**DLAT (Acetyltransferase component of pyruvate dehydrogenase complex) in Gallus gallus**

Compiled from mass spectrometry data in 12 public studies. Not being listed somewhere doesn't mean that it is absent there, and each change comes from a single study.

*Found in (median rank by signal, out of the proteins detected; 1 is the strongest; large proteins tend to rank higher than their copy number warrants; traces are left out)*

• DT40 cells: #280 of 5100 (2 studies, 130 to 420)
• brain: #610 of 6300 (1 study)
• liver: #460 of 3300 (2 studies, 120 to 800)
• breast muscle: #330 of 1300 (1 study)
• bursa of Fabricius (Gallus gallus with Reticuloendotheliosis virus): #840 of 5600 (1 study)
• chondrogenic micromass culture: #890 of 5900 (1 study)
• midbrain: #890 of 5800 (1 study)
• skeletal muscle: #640 of 1000 (1 study)
• embryonic fibroblasts: #1100 of 2300 (1 study)

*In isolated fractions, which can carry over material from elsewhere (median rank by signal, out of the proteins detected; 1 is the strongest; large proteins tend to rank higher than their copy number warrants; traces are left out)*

• pectoralis major muscle, sarcoplasmic reticulum: #190 of 1700 (1 study)

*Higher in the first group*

• day 15 vs day 1 of chondrogenic culture, in chondrogenic micromass cultures from chicken embryonic limb bud chondroprogenitor cells: 1.7-fold (n=3)
• day 6 vs day 1 of chondrogenic culture, in chondrogenic micromass cultures from chicken embryonic limb bud chondroprogenitor cells: 1.7-fold (n=3)

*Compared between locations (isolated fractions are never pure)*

• migrasomes (trypsin) vs cell body, in Gallus gallus embryo cells: 1.7-fold higher (n=2)